Title: THUMP domain-containing protein 1 (DKFZp686C1054), Homo sapiens [Q6MZT3]

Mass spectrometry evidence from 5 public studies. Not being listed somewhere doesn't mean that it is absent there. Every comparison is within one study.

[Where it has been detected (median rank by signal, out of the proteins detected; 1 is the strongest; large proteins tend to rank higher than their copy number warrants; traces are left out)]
- T2 cells | rank 1800 of 4700 (1 study)
- craniopharyngioma | rank 2600 of 5300 (1 study)
- coronary artery smooth muscle cells | rank 2100 of 3600 (2 studies, 2100 to 2200)

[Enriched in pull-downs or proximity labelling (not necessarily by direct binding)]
- chromatin immunoprecipitates from doxycycline-induced human H9-TCF7L1 embryonic stem cells | anti-FLAG (FLAG-TCF7L1) pull-down vs IgG control | 8.8-fold (n=3)